## TXLNA – Taxilin alpha in Chlorocebus sabaeus [A0A0D9S7X8]

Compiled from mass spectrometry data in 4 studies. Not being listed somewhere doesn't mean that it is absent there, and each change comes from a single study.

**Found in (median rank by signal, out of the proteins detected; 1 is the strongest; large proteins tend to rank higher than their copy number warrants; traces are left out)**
  Vero E6 cells  no. 1800 of 5100 (2 studies, 440 to 3200)
  Vero E6 cells (Chlorocebus sabaeus with Severe acute respiratory syndrome coronavirus 2)  no. 1900 of 4400 (3 studies, 560 to 3100)
  COS-7 cells  no. 3400 of 7900 (1 study)